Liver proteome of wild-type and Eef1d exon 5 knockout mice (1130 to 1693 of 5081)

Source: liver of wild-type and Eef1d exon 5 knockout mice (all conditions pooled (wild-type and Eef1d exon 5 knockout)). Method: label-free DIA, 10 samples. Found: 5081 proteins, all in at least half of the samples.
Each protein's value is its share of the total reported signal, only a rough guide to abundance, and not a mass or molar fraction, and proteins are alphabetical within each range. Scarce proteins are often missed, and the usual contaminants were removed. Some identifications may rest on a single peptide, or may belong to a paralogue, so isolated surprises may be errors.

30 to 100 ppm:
  Aarsd1 (Alanyl-tRNA editing protein Aarsd1)
  Abca6 (ATP-binding cassette sub-family A member 6)
  Abca8b (ABC-type organic anion transporter ABCA8B)
  Abcb10 (ATP-binding cassette sub-family B member 10, mitochondrial)
  Abcb7 (Iron-sulfur clusters transporter ABCB7, mitochondrial)
  Abcc2 (ATP-binding cassette sub-family C member 2)
  Abcc6 (ATP-binding cassette sub-family C member 6)
  Abce1 (ATP-binding cassette sub-family E member 1)
  Abcf1 (ATP-binding cassette sub-family F member 1)
  Acaca (Acetyl-CoA carboxylase 1)
  Acox3 (Peroxisomal acyl-coenzyme A oxidase 3)
  Acp5 (Tartrate-resistant acid phosphatase type 5)
  Acp6 (Lysophosphatidic acid phosphatase type 6)
  Acsf3 (Malonate--CoA ligase ACSF3, mitochondrial)
  Acy1 (Aminoacylase-1)
  Adh4 (All-trans-retinol dehydrogenase [NAD(+)] ADH4)
  Adi1 (Acireductone dioxygenase)
  Adss2 (Adenylosuccinate synthetase isozyme 2)
  Afg3l2 (Mitochondrial inner membrane m-AAA protease component AFG3L2)
  Afmid (Kynurenine formamidase)
  Aimp1 (Aminoacyl tRNA synthase complex-interacting multifunctional protein 1)
  Aimp2 (Aminoacyl tRNA synthase complex-interacting multifunctional protein 2)
  Akr1d1 (Aldo-keto reductase family 1 member D1)
  Alcam (CD166 antigen)
  Aldh16a1 (Aldehyde dehydrogenase family 16 member A1)
  Aldoc (Fructose-bisphosphate aldolase C)
  Alg5 (Dolichyl-phosphate beta-glucosyltransferase)
  Alkbh7 (Alpha-ketoglutarate-dependent dioxygenase alkB homolog 7, mitochondrial)
  Alyref (THO complex subunit 4)
  Ampd2 (AMP deaminase 2)
  Anapc10 (Anaphase-promoting complex subunit 10)
  Anp32a (Acidic leucine-rich nuclear phosphoprotein 32 family member A)
  Anp32b (Acidic leucine-rich nuclear phosphoprotein 32 family member B)
  Anpep (Aminopeptidase N)
  Aox1 (Aldehyde oxidase 1)
  Ap1g1 (AP-1 complex subunit gamma-1)
  Ap2a1 (AP-2 complex subunit alpha-1)
  Ap2a2 (AP-2 complex subunit alpha-2)
  Ap2s1 (AP-2 complex subunit sigma)
  Ap3b1 (AP-3 complex subunit beta-1)
  Apex1 (DNA repair nuclease/redox regulator APEX1)
  Apip (Methylthioribulose-1-phosphate dehydratase)
  Apmap (Adipocyte plasma membrane-associated protein)
  Apoa5 (Apolipoprotein A-V)
  Apoc4 (Apolipoprotein C-IV)
  Apoo (MICOS complex subunit Mic26)
  Aprt (Adenine phosphoribosyltransferase)
  Aqp1 (Aquaporin-1)
  Aqp9 (Aquaporin-9)
  Arf4 (ADP-ribosylation factor 4)
  Arfgap2 (ADP-ribosylation factor GTPase-activating protein 2)
  Arl6ip5 (PRA1 family protein 3)
  Armc1 (Armadillo repeat-containing protein 1)
  Arpc1b (Actin-related protein 2/3 complex subunit 1B)
  Arsb (Arylsulfatase B)
  As3mt (Arsenite methyltransferase)
  Asah1 (Acid ceramidase)
  Aspa (Aspartoacylase)
  Aspg (60 kDa lysophospholipase)
  Asph (Aspartyl/asparaginyl beta-hydroxylase)
  Atad1 (Outer mitochondrial transmembrane helix translocase)
  Atg3 (Ubiquitin-like-conjugating enzyme ATG3)
  Atg7 (Ubiquitin-like modifier-activating enzyme ATG7)
  Atl2 (Atlastin-2)
  Atox1 (Copper transport protein ATOX1)
  Atp13a1 (Endoplasmic reticulum transmembrane helix translocase)
  Atp6v1a (V-type proton ATPase catalytic subunit A)
  Atp6v1b2 (V-type proton ATPase subunit B, brain isoform)
  Atp6v1e1 (V-type proton ATPase subunit E 1)
  Atxn2 (Ataxin-2)
  B2m (Beta-2-microglobulin)
  Babam2 (BRISC and BRCA1-A complex member 2)
  Bag3 (BAG family molecular chaperone regulator 3)
  Baz1b (Tyrosine-protein kinase BAZ1B)
  Bgn (Biglycan)
  Blmh (Bleomycin hydrolase)
  Blvra (Biliverdin reductase A)
  Bola1 (BolA-like protein 1)
  Bub3 (Mitotic checkpoint protein BUB3)
  C8a (Complement component C8 alpha chain)
  Ca14 (Carbonic anhydrase 14)
  Ca8 (Carbonic anhydrase-related protein)
  Cab39 (Calcium-binding protein 39)
  Cap1 (Adenylyl cyclase-associated protein 1)
  Capn1 (Calpain-1 catalytic subunit)
  Capns1 (Calpain small subunit 1)
  Capza2 (F-actin-capping protein subunit alpha-2)
  Cars1 (Cysteine--tRNA ligase, cytoplasmic)
  Casp6 (Caspase-6)
  Ccs (Copper chaperone for superoxide dismutase)
  Cd1d1 (Antigen-presenting glycoprotein CD1d1)
  Cd47 (Leukocyte surface antigen CD47)
  Cd81 (CD81 antigen)
  Cdc37 (Hsp90 co-chaperone Cdc37)
  Cdh2 (Cadherin-2)
  Cenpv (Centromere protein V)
  Ces1c (Carboxylesterase 1C)
  Ces1e (Carboxylesterase 1E)
  Cfh (Complement factor H)
  Cfl1 (Cofilin-1)
  Cgn (Cingulin)
  Chkb (Choline/ethanolamine kinase)
  Ckb (Creatine kinase B-type)
  Clic1 (Chloride intracellular channel protein 1)
  Clint1 (Clathrin interactor 1)
  Clpx (ATP-dependent clpX-like chaperone, mitochondrial)
  Cmas (N-acylneuraminate cytidylyltransferase)
  Cnn3 (Calponin-3)
  Coa3 (Cytochrome c oxidase assembly factor 3 homolog, mitochondrial)
  Cobll1 (Cordon-bleu protein-like 1)
  Col18a1 (Collagen alpha-1(XVIII) chain)
  Col1a1 (Collagen alpha-1(I) chain)
  Col6a1 (Collagen alpha-1(VI) chain)
  Col6a2 (Collagen alpha-2(VI) chain)
  Commd1 (COMM domain-containing protein 1)
  Cops7a (COP9 signalosome complex subunit 7a)
  Cops8 (COP9 signalosome complex subunit 8)
  Coq3 (Ubiquinone biosynthesis O-methyltransferase, mitochondrial)
  Coro7 (Coronin-7)
  Cotl1 (Coactosin-like protein)
  Cox20 (Cytochrome c oxidase assembly protein COX20, mitochondrial)
  Creld2 (Protein disulfide isomerase Creld2)
  Crkl (Crk-like protein)
  Cryl1 (Lambda-crystallin homolog)
  Cryzl2 (Quinone oxidoreductase-like protein 2)
  Cse1l (Exportin-2)
  Ctnna1 (Catenin alpha-1)
  Ctnnb1 (Catenin beta-1)
  Ctnnd1 (Catenin delta-1)
  Ctsf (Cathepsin F)
  Cttn (Src substrate cortactin)
  Cul1 (Cullin-1)
  Cul3 (Cullin-3)
  Cxadr (Coxsackievirus and adenovirus receptor homolog)
  Cyp17a1 (Steroid 17-alpha-hydroxylase/17,20 lyase)
  Cyp2c54 (Cytochrome P450 2C54)
  Cyp4a10 (Cytochrome P450 4A10)
  Cyp4a12b (Cytochrome P450 4A12B)
  Dcaf11 (DDB1- and CUL4-associated factor 11)
  Dcakd (Dephospho-CoA kinase domain-containing protein)
  Ddx39b (Spliceosome RNA helicase Ddx39b)
  Ddx46 (Probable ATP-dependent RNA helicase DDX46)
  Ddx6 (Probable ATP-dependent RNA helicase DDX6)
  Dera (Deoxyribose-phosphate aldolase)
  Derl2 (Derlin-2)
  Dhcr24 (Delta(24)-sterol reductase)
  Dhrs11 (Dehydrogenase/reductase SDR family member 11)
  Dhtkd1 (2-oxoadipate dehydrogenase complex component E1)
  Diablo (Diablo IAP-binding mitochondrial protein)
  Dlg1 (Disks large homolog 1)
  Dnaja2 (DnaJ homolog subfamily A member 2)
  Dnaja3 (DnaJ homolog subfamily A member 3, mitochondrial)
  Dnajc11 (DnaJ homolog subfamily C member 11)
  Dnm1 (Dynamin-1)
  Dnm1l (Dynamin-1-like protein)
  Dnph1 (5-hydroxymethyl-dUMP N-hydrolase)
  Dpm1 (Dolichol-phosphate mannosyltransferase subunit 1)
  Dpp7 (Dipeptidyl peptidase 2)
  Dtd2 (D-aminoacyl-tRNA deacylase 2)
  Dync1li1 (Cytoplasmic dynein 1 light intermediate chain 1)
  Dynll2 (Dynein light chain 2, cytoplasmic)
  Dynlrb1 (Dynein light chain roadblock-type 1)
  Echdc1 (Ethylmalonyl-CoA decarboxylase)
  Eef1e1 (Eukaryotic translation elongation factor 1 epsilon-1)
  Eefsec (Selenocysteine-specific elongation factor)
  Efhd2 (EF-hand domain-containing protein D2)
  Efl1 (Elongation factor-like GTPase 1)
  Eftud2 (116 kDa U5 small nuclear ribonucleoprotein component)
  Ei24 (Etoposide-induced protein 2.4)
  Eif2s3y (Eukaryotic translation initiation factor 2 subunit 3, Y-linked)
  Eif3b (Eukaryotic translation initiation factor 3 subunit B)
  Eif3d (Eukaryotic translation initiation factor 3 subunit D)
  Eif3f (Eukaryotic translation initiation factor 3 subunit F)
  Eif3g (Eukaryotic translation initiation factor 3 subunit G)
  Eif3h (Eukaryotic translation initiation factor 3 subunit H)
  Eif3i (Eukaryotic translation initiation factor 3 subunit I)
  Eif4a3 (Eukaryotic initiation factor 4A-III)
  Eif4e (Eukaryotic translation initiation factor 4E)
  Eif5a (Eukaryotic translation initiation factor 5A-1)
  Eif5b (Eukaryotic translation initiation factor 5B)
  Eif6 (Eukaryotic translation initiation factor 6)
  Elavl1 (ELAV-like protein 1)
  Emc2 (ER membrane protein complex subunit 2)
  Emc3 (ER membrane protein complex subunit 3)
  Emc4 (ER membrane protein complex subunit 4)
  Emc6 (ER membrane protein complex subunit 6)
  Emc8 (ER membrane protein complex subunit 8)
  Enpep (Glutamyl aminopeptidase)
  Erg28 (Ergosterol biosynthetic protein 28 homolog)
  Esam (Endothelial cell-selective adhesion molecule)
  F2 (Prothrombin)
  Fabp4 (Fatty acid-binding protein, adipocyte)
  Fabp5 (Fatty acid-binding protein 5)
  Fads1 (Acyl-CoA (8-3)-desaturase)
  Fads2 (Acyl-CoA 6-desaturase)
  Fads6 (Fatty acid desaturase 6)
  Faf2 (FAS-associated factor 2)
  Fahd1 (Oxaloacetate tautomerase FAHD1, mitochondrial)
  Fahd2
  Fam114a1 (Protein Noxp20)
  FAM120A (Constitutive coactivator of PPAR-gamma-like protein 1)
  Fam98b (Protein FAM98B)
  Fermt2 (Fermitin family homolog 2)
  Fgf1 (Fibroblast growth factor 1)
  Fggy (FGGY carbohydrate kinase domain-containing protein)
  Fhit (Bis(5'-adenosyl)-triphosphatase)
  Flad1 (FAD synthase)
  Flot2 (Flotillin-2)
  G3bp1 (Ras GTPase-activating protein-binding protein 1)
  Galt (Galactose-1-phosphate uridylyltransferase)
  Gar1 (H/ACA ribonucleoprotein complex subunit 1)
  Gars1 (Glycine--tRNA ligase)
  Gas2 (Growth arrest-specific protein 2)
  Gcn1 (Stalled ribosome sensor GCN1)
  Gda (Guanine deaminase)
  Get3 (ATPase GET3)
  Gfm1 (Elongation factor G, mitochondrial)
  Ggact (Gamma-glutamylaminecyclotransferase)
  Ggcx (Vitamin K-dependent gamma-carboxylase)
  Ghitm (Growth hormone-inducible transmembrane protein)
  Gigyf2 (GRB10-interacting GYF protein 2)
  Glrx5 (Glutaredoxin-related protein 5, mitochondrial)
  Gmfb (Glia maturation factor beta)
  Gnpda1 (Glucosamine-6-phosphate deaminase 1)
  Golga2 (Golgin subfamily A member 2)
  Gpcpd1 (Glycerophosphocholine phosphodiesterase GPCPD1)
  Gpd1l (Glycerol-3-phosphate dehydrogenase 1-like protein)
  Gphn (Gephyrin)
  Gpld1 (Phosphatidylinositol-glycan-specific phospholipase D)
  Gps1 (COP9 signalosome complex subunit 1)
  Grpel1 (GrpE protein homolog 1, mitochondrial)
  Gstm2 (Glutathione S-transferase Mu 2)
  Gstm4 (Glutathione S-transferase Mu 4)
  Gstm5 (Glutathione S-transferase Mu 5)
  Gusb (Beta-glucuronidase)
  Hacd3 (Very-long-chain (3R)-3-hydroxyacyl-CoA dehydratase 3)
  Hao1 (2-Hydroxyacid oxidase 1)
  Herc4 (Probable E3 ubiquitin-protein ligase HERC4)
  Hip1r (Huntingtin-interacting protein 1-related protein)
  Hnmt (Histamine N-methyltransferase)
  Hnrnph2 (Heterogeneous nuclear ribonucleoprotein H2)
  Hnrnpll (Heterogeneous nuclear ribonucleoprotein L-like)
  Hnrnpul2 (Heterogeneous nuclear ribonucleoprotein U-like protein 2)
  Hpgd (15-hydroxyprostaglandin dehydrogenase [NAD(+)])
  Hras (GTPase HRas)
  Hrg (Histidine-rich glycoprotein)
  Hsdl2 (Hydroxysteroid dehydrogenase-like protein 2)
  Hsph1 (Heat shock protein 105 kDa)
  Htatip2 (Protein HTATIP2)
  Huwe1 (E3 ubiquitin-protein ligase HUWE1)
  Iars1 (Isoleucine--tRNA ligase, cytoplasmic)
  Idi1 (Isopentenyl-diphosphate Delta-isomerase 1)
  Ifi35 (Interferon-induced 35 kDa protein homolog)
  Ilk (Scaffold protein ILK)
  Ipo5 (Importin-5)
  Irgm1 (Immunity-related GTPase family M protein 1)
  Isoc1 (Isochorismatase domain-containing protein 1)
  Isoc2b (Isochorismatase domain-containing protein 2B)
  Itgb1 (Integrin beta-1)
  Itpa (Inosine triphosphate pyrophosphatase)
  Itpr3 (Inositol 1,4,5-trisphosphate-gated calcium channel ITPR3)
  Jup (Junction plakoglobin)
  Kng1 (Kininogen-1)
  Kpnb1 (Importin subunit beta-1)
  Lactb (Serine beta-lactamase-like protein LACTB, mitochondrial)
  Lamp1 (Lysosome-associated membrane glycoprotein 1)
  Larp1 (La-related protein 1)
  Lars1 (Leucine--tRNA ligase, cytoplasmic)
  Ldah (Lipid droplet-associated hydrolase)
  Lgmn (Legumain)
  Lima1 (LIM domain and actin-binding protein 1)
  Lin7a (Protein lin-7 homolog A)
  Llgl2 (LLGL scribble cell polarity complex component 2)
  Lmnb1 (Lamin-B1)
  Lmnb2 (Lamin-B2)
  Lrp1 (Prolow-density lipoprotein receptor-related protein 1)
  Lsm3 (U6 snRNA-associated Sm-like protein LSm3)
  Lum (Lumican)
  Lyplal1 (Lysophospholipase-like protein 1)
  Lzts3 (Leucine zipper putative tumor suppressor 3)
  M6pr (Cation-dependent mannose-6-phosphate receptor)
  Macf1
  Magt1 (Dolichyl-diphosphooligosaccharide--protein glycosyltransferase subunit MAGT1)
  Man2a1 (Alpha-mannosidase 2)
  Man2b2 (Epididymis-specific alpha-mannosidase)
  Manf (Mesencephalic astrocyte-derived neurotrophic factor)
  Maoa (Amine oxidase [flavin-containing] A)
  Map4 (Microtubule-associated protein 4)
  Marchf6 (E3 ubiquitin-protein ligase MARCHF6)
  Mars1 (Methionine--tRNA ligase, cytoplasmic)
  Mat2a (S-adenosylmethionine synthase isoform type-2)
  Matr3 (Matrin-3)
  Mavs (Mitochondrial antiviral-signaling protein)
  Mecp2 (Methyl-CpG-binding protein 2)
  Mfn1 (Mitofusin-1)
  Mgll (Monoglyceride lipase)
  Mia2 (Melanoma inhibitory activity protein 2)
  Mien1 (Migration and invasion enhancer 1)
  Mipep (Mitochondrial intermediate peptidase)
  Mlec (Malectin)
  Mmab (Corrinoid adenosyltransferase MMAB)
  Mocs2
  Mpeg1 (Macrophage-expressed gene 1 protein)
  Mrc1 (Macrophage mannose receptor 1)
  Mri1 (Methylthioribose-1-phosphate isomerase)
  Mrpl10 (Large ribosomal subunit protein uL10m)
  Mrpl21 (Large ribosomal subunit protein bL21m)
  Mrpl45 (Large ribosomal subunit protein mL45)
  Mrpl47 (Large ribosomal subunit protein uL29m)
  Mrpl53 (Large ribosomal subunit protein mL53)
  Mrps22 (Small ribosomal subunit protein mS22)
  Mrps23 (Small ribosomal subunit protein mS23)
  Mrps27 (Small ribosomal subunit protein mS27)
  Mrps34 (Small ribosomal subunit protein mS34)
  Mrps5 (Small ribosomal subunit protein uS5m)
  Msn (Moesin)
  Msrb2 (Methionine-R-sulfoxide reductase B2, mitochondrial)
  Mtap (S-methyl-5'-thioadenosine phosphorylase)
  Mtch1 (Mitochondrial carrier homolog 1)
  Mtnd4 (NADH-ubiquinone oxidoreductase chain 4)
  Mtx2 (Metaxin-2)
  Myo18a (Unconventional myosin-XVIIIa)
  Myo1b (Unconventional myosin-Ib)
  Myo1c (Unconventional myosin-Ic)
  Naa15 (N-alpha-acetyltransferase 15, NatA auxiliary subunit)
  Nags (N-acetylglutamate synthase, mitochondrial)
  Nampt (Nicotinamide phosphoribosyltransferase)
  Nat2 (Arylamine N-acetyltransferase 2)
  Nat8 (N-acetyltransferase 8)
  Naxe (NAD(P)H-hydrate epimerase)
  Nceh1 (Neutral cholesterol ester hydrolase 1)
  Ncln (BOS complex subunit NCLN)
  Ncstn (Nicastrin)
  Ndufa8 (NADH dehydrogenase [ubiquinone] 1 alpha subcomplex subunit 8)
  Ndufab1 (Acyl carrier protein, mitochondrial)
  Ndufb10 (NADH dehydrogenase [ubiquinone] 1 beta subcomplex subunit 10)
  Ndufs5 (NADH dehydrogenase [ubiquinone] iron-sulfur protein 5)
  Nfs1 (Cysteine desulfurase)
  Nmral1 (NmrA-like family domain-containing protein 1)
  Nnt (NAD(P) transhydrogenase, mitochondrial)
  Nolc1 (Nucleolar and coiled-body phosphoprotein 1)
  Nono (Non-POU domain-containing octamer-binding protein)
  Nop10 (H/ACA ribonucleoprotein complex subunit 3)
  Nop56 (Nucleolar protein 56)
  Nop58 (Nucleolar protein 58)
  Nploc4 (Nuclear protein localization protein 4 homolog)
  Npm3 (Nucleoplasmin-3)
  Nrdc (Nardilysin)
  Nsf (Vesicle-fusing ATPase)
  Nsfl1c (NSFL1 cofactor p47)
  Nt5c (5'(3')-deoxyribonucleotidase, cytosolic type)
  Nucb1 (Nucleobindin-1)
  Nudt19 (Acyl-coenzyme A diphosphatase NUDT19)
  Nudt4 (Diphosphoinositol polyphosphate phosphohydrolase 2)
  Nudt5 (ADP-sugar pyrophosphatase)
  Numb (Protein numb homolog)
  Ociad2 (OCIA domain-containing protein 2)
  Opa1 (Dynamin-like GTPase OPA1, mitochondrial)
  Opa3 (Optic atrophy 3 protein homolog)
  Osbpl1a (Oxysterol-binding protein-related protein 1)
  P4ha1 (Prolyl 4-hydroxylase subunit alpha-1)
  Pabpn1 (Polyadenylate-binding protein 2)
  Pacsin2 (Protein kinase C and casein kinase substrate in neurons protein 2)
  Pafah2 (Platelet-activating factor acetylhydrolase 2, cytoplasmic)
  Pcyt1a (Choline-phosphate cytidylyltransferase A)
  Pdap1 (28 kDa heat- and acid-stable phosphoprotein)
  Pdcd4 (Programmed cell death protein 4)
  Pdhx (Pyruvate dehydrogenase protein X component, mitochondrial)
  Pdk1 ([Pyruvate dehydrogenase (acetyl-transferring)] kinase isozyme 1, mitochondrial)
  Pdxdc1 (Pyridoxal-dependent decarboxylase domain-containing protein 1)
  Pecam1 (Platelet endothelial cell adhesion molecule)
  Pex1 (Peroxisomal ATPase PEX1)
  Pex11a (Peroxisomal membrane protein 11A)
  Pex5 (Peroxisomal targeting signal 1 receptor)
  Pex6 (Peroxisomal ATPase PEX6)
  Pfkfb1 (6-phosphofructo-2-kinase/fructose-2,6-bisphosphatase 1)
  Pfkl (ATP-dependent 6-phosphofructokinase, liver type)
  Pgp (Glycerol-3-phosphate phosphatase)
  Phlda1 (Pleckstrin homology-like domain family A member 1)
  Phyhd1 (Phytanoyl-CoA dioxygenase domain-containing protein 1)
  Pigr (Polymeric immunoglobulin receptor)
  Pitpnb (Phosphatidylinositol transfer protein beta isoform)
  Pitrm1 (Presequence protease, mitochondrial)
  Pkm (Pyruvate kinase PKM)
  Pla2g12b (Group XIIB secretory phospholipase A2-like protein)
  Plbd1 (Phospholipase B-like 1)
  Plbd2 (Putative phospholipase B-like 2)
  Plg (Plasminogen)
  Plin3 (Perilipin-3)
  Plpbp (Pyridoxal phosphate homeostasis protein)
  Plpp3 (Phospholipid phosphatase 3)
  Poldip2 (Polymerase delta-interacting protein 2)
  Pon3 (Serum paraoxonase/lactonase 3)
  Ppcs (Phosphopantothenate--cysteine ligase)
  Ppp1ca (Serine/threonine-protein phosphatase PP1-alpha catalytic subunit)
  Ppp1cb (Serine/threonine-protein phosphatase PP1-beta catalytic subunit)
  Ppt2 (Lysosomal thioesterase PPT2)
  Prelp (Prolargin)
  Prkab1 (5'-AMP-activated protein kinase subunit beta-1)
  Prkag1 (5'-AMP-activated protein kinase subunit gamma-1)
  Prkar2a (cAMP-dependent protein kinase type II-alpha regulatory subunit)
  Prpf19 (Pre-mRNA-processing factor 19)
  Prpf8 (Pre-mRNA-processing-splicing factor 8)
  Prpsap1 (Phosphoribosyl pyrophosphate synthase-associated protein 1)
  Prune1 (Exopolyphosphatase PRUNE1)
  Psmb3 (Proteasome subunit beta type-3)
  Psmc6 (26S proteasome regulatory subunit 10B)
  Psmd13 (26S proteasome non-ATPase regulatory subunit 13)
  Psmd5 (26S proteasome non-ATPase regulatory subunit 5)
  Psmf1 (Proteasome inhibitor PI31 subunit)
  Psmg2 (Proteasome assembly chaperone 2)
  Ptbp3 (Polypyrimidine tract-binding protein 3)
  Ptpa (Serine/threonine-protein phosphatase 2A activator)
  Pura (Transcriptional activator protein Pur-alpha)
  Rab11b (Ras-related protein Rab-11B)
  Rab21 (Ras-related protein Rab-21)
  Rab5a (Ras-related protein Rab-5A)
  Rab6a (Ras-related protein Rab-6A)
  Rab8a (Ras-related protein Rab-8A)
  Rab9a (Ras-related protein Rab-9A)
  Rabif (Guanine nucleotide exchange factor MSS4)
  Rbbp9 (Serine hydrolase RBBP9)
  Rbm47 (RNA-binding protein 47)
  Rbp1 (Retinol-binding protein 1)
  Rbpms (RNA-binding protein with multiple splicing)
  Rdh11 (Retinol dehydrogenase 11)
  Retsat (All-trans-retinol 13,14-reductase)
  Rexo2 (Oligoribonuclease, mitochondrial)
  Rhot1 (Mitochondrial Rho GTPase 1)
  Rmdn1 (Regulator of microtubule dynamics protein 1)
  Rmdn2 (Regulator of microtubule dynamics protein 2)
  Rnmt (mRNA cap guanine-N(7) methyltransferase)
  Rnps1 (RNA-binding protein with serine-rich domain 1)
  Rpl19 (Large ribosomal subunit protein eL19)
  Rpl29 (Large ribosomal subunit protein eL29)
  Rpl32 (Large ribosomal subunit protein eL32)
  Rpl36a (Large ribosomal subunit protein eL42)
  Rps15 (Small ribosomal subunit protein uS19)
  Rps27 (Small ribosomal subunit protein eS27)
  Rras (Ras-related protein R-Ras)
  Rtn4 (Reticulon-4)
  Ruvbl2 (RuvB-like 2)
  Rwdd1 (RWD domain-containing protein 1)
  S100a13 (Protein S100-A13)
  Saal1 (Protein SAAL1)
  Sarnp (SAP domain-containing ribonucleoprotein)
  Scamp1 (Secretory carrier-associated membrane protein 1)
  Scamp3 (Secretory carrier-associated membrane protein 3)
  Scly (Selenocysteine lyase)
  Scpep1 (Retinoid-inducible serine carboxypeptidase)
  Sdf2l1 (Stromal cell-derived factor 2-like protein 1)
  Sdr39u1 (Epimerase family protein SDR39U1)
  Sec13 (Protein SEC13 homolog)
  Sec16a (Protein transport protein Sec16A)
  Sec16b (Protein transport protein Sec16B)
  Sel1l (Protein sel-1 homolog 1)
  Selenot (Thioredoxin reductase-like selenoprotein T)
  Sephs1 (Selenide, water dikinase 1)
  Sephs2 (Selenide, water dikinase 2)
  Septin7 (Septin-7)
  Serpina1b (Alpha-1-antitrypsin 1-2)
  Serpina1e (Alpha-1-antitrypsin 1-5)
  Serpinb6 (Serpin B6)
  Set (Protein SET)
  Setd5 (Histone-lysine N-methyltransferase SETD5)
  Sf3b1 (Splicing factor 3B subunit 1)
  Sfxn2 (Sideroflexin-2)
  Sfxn5 (Sideroflexin-5)
  Sgta (Small glutamine-rich tetratricopeptide repeat-containing protein alpha)
  Shpk (Sedoheptulokinase)
  Skp1 (S-phase kinase-associated protein 1)
  Slc25a16 (Solute carrier family 25 member 16)
  Slc25a21 (Mitochondrial 2-oxodicarboxylate carrier)
  Slc25a23 (Mitochondrial adenyl nucleotide antiporter SLC25A23)
  Slc25a42 (Mitochondrial coenzyme A transporter SLC25A42)
  Slc25a45 (Solute carrier family 25 member 45)
  Slc29a1 (Equilibrative nucleoside transporter 1)
  Slc38a4 (Sodium-coupled neutral amino acid transporter 4)
  Slc43a1 (Large neutral amino acids transporter small subunit 3)
  Slc6a12 (Sodium- and chloride-dependent betaine transporter)
  Slirp (SRA stem-loop-interacting RNA-binding protein, mitochondrial)
  Smurf1 (E3 ubiquitin-protein ligase SMURF1)
  Snap23 (Synaptosomal-associated protein 23)
  Snrnp70 (U1 small nuclear ribonucleoprotein 70 kDa)
  Sntb1 (Beta-1-syntrophin)
  Snx5 (Sorting nexin-5)
  Snx9 (Sorting nexin-9)
  Soat2 (Sterol O-acyltransferase 2)
  Sod2 (Superoxide dismutase [Mn], mitochondrial)
  Sorbs2 (Sorbin and SH3 domain-containing protein 2)
  Spcs2 (Signal peptidase complex subunit 2)
  Srd5a1 (3-oxo-5-alpha-steroid 4-dehydrogenase 1)
  Sri (Sorcin)
  Srp68 (Signal recognition particle subunit SRP68)
  Srpra (Signal recognition particle receptor subunit alpha)
  Srprb (Signal recognition particle receptor subunit beta)
  Srrt (Serrate RNA effector molecule homolog)
  Ssbp1 (Single-stranded DNA-binding protein, mitochondrial)
  Stard5 (StAR-related lipid transfer protein 5)
  Stat1 (Signal transducer and activator of transcription 1)
  Steap4 (Metalloreductase STEAP4)
  Stk38 (Serine/threonine-protein kinase 38)
  Stoml2 (Stomatin-like protein 2, mitochondrial)
  Stt3b (Dolichyl-diphosphooligosaccharide--protein glycosyltransferase subunit STT3B)
  Sult1b1 (Sulfotransferase 1B1)
  Syncrip (Heterogeneous nuclear ribonucleoprotein Q)
  Taco1 (Translational activator of cytochrome c oxidase 1)
  Tagln2 (Transgelin-2)
  Tars2 (Threonine--tRNA ligase, mitochondrial)
  Tbcd (Tubulin-specific chaperone D)
  Tbl2 (Transducin beta-like protein 2)
  Timm21 (Mitochondrial import inner membrane translocase subunit Tim21)
  Timm44 (Mitochondrial import inner membrane translocase subunit TIM44)
  Timm50 (Mitochondrial import inner membrane translocase subunit TIM50)
  Timm8b (Mitochondrial import inner membrane translocase subunit Tim8 B)
  Timm9 (Mitochondrial import inner membrane translocase subunit Tim9)
  Tinagl1 (Tubulointerstitial nephritis antigen-like)
  Tm9sf2 (Transmembrane 9 superfamily member 2)
  Tm9sf3 (Transmembrane 9 superfamily member 3)
  Tmco1 (Calcium load-activated calcium channel)
  Tmed2 (Transmembrane emp24 domain-containing protein 2)
  Tmed5 (Transmembrane emp24 domain-containing protein 5)
  Tmem11 (Transmembrane protein 11, mitochondrial)
  Tmem126a (Transmembrane protein 126A)
  Tmem167a (Protein kish-A)
  Tmem30a (Cell cycle control protein 50A)
  Tmem33 (Transmembrane protein 33)
  Tmem97 (Sigma intracellular receptor 2)
  Tmpo
  Tmx2 (Thioredoxin-related transmembrane protein 2)
  Tomm40 (Mitochondrial import receptor subunit TOM40 homolog)
  Tomm70 (Mitochondrial import receptor subunit TOM70)
  Tpcn1 (Two pore calcium channel protein 1)
  Trim28 (Transcription intermediary factor 1-beta)
  Txn2 (Thioredoxin, mitochondrial)
  Txnl1 (Thioredoxin-like protein 1)
  U2af2 (Splicing factor U2AF 65 kDa subunit)
  Uap1 (UDP-N-acetylhexosamine pyrophosphorylase)
  Ube2i (SUMO-conjugating enzyme UBC9)
  Ube2m (NEDD8-conjugating enzyme Ubc12)
  Ubr4 (E3 ubiquitin-protein ligase UBR4)
  Ubxn1 (UBX domain-containing protein 1)
  Uchl5 (Ubiquitin carboxyl-terminal hydrolase isozyme L5)
  Ufl1 (E3 UFM1-protein ligase 1)
  Ugt3a1 (UDP-glucuronosyltransferase 3A1)
  Umps (Uridine 5'-monophosphate synthase)
  Upf1 (Regulator of nonsense transcripts 1)
  Uqcr10 (Cytochrome b-c1 complex subunit 9)
  Uqcr11 (Cytochrome b-c1 complex subunit 10)
  Urod (Uroporphyrinogen decarboxylase)
  Usp10 (Ubiquitin carboxyl-terminal hydrolase 10)
  Usp14 (Ubiquitin carboxyl-terminal hydrolase 14)
  Usp4 (Ubiquitin carboxyl-terminal hydrolase 4)
  Usp9x (Ubiquitin carboxyl-terminal hydrolase 9X)
  Vat1 (Synaptic vesicle membrane protein VAT-1 homolog)
  Vps13c (Intermembrane lipid transfer protein VPS13C)
  Vps25 (Vacuolar protein-sorting-associated protein 25)
  Vtn (Vitronectin)
  Wars1 (Tryptophan--tRNA ligase, cytoplasmic)
  Xpnpep1 (Xaa-Pro aminopeptidase 1)
  Xpo1 (Exportin-1)
  Xpo7 (Exportin-7)
  Yars1 (Tyrosine--tRNA ligase, cytoplasmic)
  Ywhah (14-3-3 protein eta)